# At1g73940, (thale cress) hypothetical protein, Arabidopsis thaliana [AT1G73940]

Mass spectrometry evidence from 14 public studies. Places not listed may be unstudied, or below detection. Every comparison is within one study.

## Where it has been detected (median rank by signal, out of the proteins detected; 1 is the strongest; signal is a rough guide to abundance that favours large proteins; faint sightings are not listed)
- mature pollen	no. 1300 of 3700 (1 study)
- whole plant	no. 2700 of 4900 (3 studies, 580 to 3200)
- root	no. 3600 of 7600 (3 studies, 2700 to 4800)
- cell suspension culture	no. 3100 of 4800 (1 study)
- seedling	no. 3900 of 6400 (2 studies, 3700 to 4200)

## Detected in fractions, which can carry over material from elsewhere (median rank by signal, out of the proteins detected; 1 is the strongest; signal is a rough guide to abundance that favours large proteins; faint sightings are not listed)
- cell suspension culture, soluble fraction	no. 1100 of 6000 (1 study)

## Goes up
- ciaf1-1 mutant vs wild type Col-0 — leaves of mature rosette of Arabidopsis thaliana — 1.4x (n=2)
- imbibed (48 h) vs after-ripened seeds, monosomal fraction — seeds of Arabidopsis thaliana accession Cvi-0 — 3.6x (n=3)

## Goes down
- nitrogen starvation vs control with nitrogen — Arabidopsis thaliana Col-0 plants — 3.3x (n=4)
- nitrogen starvation vs control with nitrogen, in atg7 knockout — Arabidopsis thaliana plants — 2.5x (n=4)

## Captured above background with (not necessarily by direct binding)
- TurboID-ROP6 pull-down vs TurboID-YFP alone, both IAA-treated — streptavidin pull-downs from 7-day-old Arabidopsis thaliana seedlings expressing TurboID-Venus-ROP6 vs streptavidin pull-downs from 7-day-old Arabidopsis thaliana seedlings expressing TurboID-YFP — 4.2x (n=3)